Title: NCU04583 – Acetyltransferase in Neurospora crassa

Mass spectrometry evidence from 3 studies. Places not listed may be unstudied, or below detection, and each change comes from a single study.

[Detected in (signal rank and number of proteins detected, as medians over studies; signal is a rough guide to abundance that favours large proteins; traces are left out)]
conidia	#330 of 3600 (1 study)
mycelium	#500 of 3600 (1 study)
cultured cells	#1100 of 3200 (2 studies, 940 to 1200)